== mcm2 DNA replication licensing factor mcm2 in Schizosaccharomyces pombe ==

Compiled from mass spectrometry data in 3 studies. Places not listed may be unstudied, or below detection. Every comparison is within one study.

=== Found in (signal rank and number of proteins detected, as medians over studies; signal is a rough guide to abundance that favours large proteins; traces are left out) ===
cultured cells; #1400 of 3000 (2 studies, 1300 to 1600)

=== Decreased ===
fission yeast p41-nmt1:slp1 cells grown in EMM; thiamine (5 h, slp1 repression) vs 0 h: 1.7x (n=4)
fission yeast p41-nmt1:slp1 cells grown in EMM; thiamine (6 h, slp1 repression) vs 0 h: 1.6x (n=4)
culture medium of Schizosaccharomyces pombe cells grown in defined synthetic medium for 12 h; phosphate starvation for 12 h vs phosphate-replete medium: 2.3x (n=3)